CDV3, CDV3 homolog in Bos taurus [E1BEM3]

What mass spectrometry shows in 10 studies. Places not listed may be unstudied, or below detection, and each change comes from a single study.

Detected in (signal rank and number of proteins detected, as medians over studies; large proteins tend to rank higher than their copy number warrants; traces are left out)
testis — no. 1100 of 4400 (1 study)
corpus luteum — no. 930 of 1700 (1 study)
MDBK cells (Bos taurus with Caprine alphaherpesvirus 1) — no. 1300 of 3100 (1 study)
MDBK cells — no. 1400 of 3100 (1 study)
anterior pituitary — no. 1900 of 3800 (1 study)
kidney — no. 2600 of 5200 (1 study)
arcuate nucleus — no. 2400 of 4300 (1 study)
rumen epithelium — no. 2000 of 3000 (1 study)
granulosa cells — no. 2500 of 4100 (1 study)
myoblasts — no. 2800 of 4800 (1 study)

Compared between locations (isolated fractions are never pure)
soluble fraction of lens cortex fiber cells from bovine lenses | outer cortex region 1 vs outer cortex region 2 | 1.6x higher (n=4)
soluble fraction of lens cortex fiber cells from bovine lenses | outer cortex region 2 vs inner cortex | 1.9x higher (n=4)